== Proteome response of human GP2d colorectal cancer cells to an 8-hour pan-KRAS degrader treatment ==

GP2d colorectal cancer cells, which depend on mutant KRAS, were treated for 8 hours with 50 nM of compound 4 or with DMSO vehicle. Compound 4 is a small-molecule degrader that recruits an E3 ubiquitin ligase to KRAS, tagging it for destruction by the proteasome. Whole-cell proteomics shows how selective the degradation is and which proteins respond soon after KRAS is lost.

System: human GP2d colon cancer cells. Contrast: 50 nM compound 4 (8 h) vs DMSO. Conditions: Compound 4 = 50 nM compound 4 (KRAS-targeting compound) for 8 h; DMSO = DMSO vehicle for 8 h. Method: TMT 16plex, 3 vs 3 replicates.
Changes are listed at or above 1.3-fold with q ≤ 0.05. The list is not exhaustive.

Of 6198 proteins tested, none was higher and 4 lower in “Compound 4” than in “DMSO”.

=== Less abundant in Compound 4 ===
gene_name	accession	description	factor	replicates_agreeing
KRAS	P01116	GTPase KRas	2×	3/3
IL33	O95760	Interleukin-33	1.4×	3/3
SOX9	P48436	Transcription factor SOX-9	1.3×	3/3
HMGCS1	Q01581	Hydroxymethylglutaryl-CoA synthase, cytoplasmic	1.3×	3/3

KRAS is one of very few proteins to fall, which points to a highly selective degrader at this early time point. SOX9, IL-33 and the cholesterol-synthesis enzyme HMGCS1 fall slightly, consistent with reduced signalling downstream of KRAS.